Title: cysA1 Putative thiosulfate sulfurtransferase, Mycobacterium tuberculosis [P9WHF9]

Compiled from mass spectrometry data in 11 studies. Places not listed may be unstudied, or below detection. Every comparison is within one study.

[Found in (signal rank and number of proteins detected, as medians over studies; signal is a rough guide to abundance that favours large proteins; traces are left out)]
  cultured cells [rank 98 of 2000 (10 studies, middle half 59 to 130)]

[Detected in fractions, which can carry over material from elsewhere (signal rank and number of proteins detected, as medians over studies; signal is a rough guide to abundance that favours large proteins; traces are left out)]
  cultured cells, culture medium [rank 98 of 760 (2 studies, 45 to 150)]

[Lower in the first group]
  acid stress pH 4.5 vs pH 6.5, in culture filtrate of Mycobacterium tuberculosis clinical isolate S169 cultures: 2.4-fold (n=3)